sodA – Superoxide dismutase [Mn], Streptococcus pneumoniae

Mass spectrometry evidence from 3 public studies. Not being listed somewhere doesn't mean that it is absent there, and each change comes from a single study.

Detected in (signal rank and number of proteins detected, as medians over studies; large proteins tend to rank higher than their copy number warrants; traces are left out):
  cultured cells — #130 of 1100 (3 studies, 89 to 170)

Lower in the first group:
  in vivo-mimicking metal medium (IVM-CDM) vs standard CDM — Streptococcus pneumoniae strain BHN100 cultured to exponential phase — 3.3-fold (n=3)
  in vivo-mimicking metal medium (IVM-CDM) vs standard CDM — Streptococcus pneumoniae strain BHN418 cultured to exponential phase — 3.5-fold (n=3)